## Rat heart 15 days after myocardial infarction, with or without Shexiang Baoxin Pill

Rats with surgically induced myocardial infarction either received Shexiang Baoxin Pill, a traditional Chinese multi-ingredient formulation used for cardiovascular disease, or were left untreated. Whole heart tissue was collected 15 days after surgery and compared by label-free proteomics.

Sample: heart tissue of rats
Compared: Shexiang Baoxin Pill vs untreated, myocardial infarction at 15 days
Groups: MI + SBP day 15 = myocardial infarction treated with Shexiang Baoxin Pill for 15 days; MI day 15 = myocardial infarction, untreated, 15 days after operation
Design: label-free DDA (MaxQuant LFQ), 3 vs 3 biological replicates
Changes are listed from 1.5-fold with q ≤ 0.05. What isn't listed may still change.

Of 989 proteins tested, none was higher and 1 lower in “MI + SBP day 15” than in “MI day 15”.

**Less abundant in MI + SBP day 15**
Signal transducer and activator of transcription (Stat1): 4×, 3/3 agree.

Only one protein passed the significance threshold: STAT1, the interferon-responsive transcription factor, which is lower in treated hearts. The rest of the heart proteome was broadly similar between the two groups.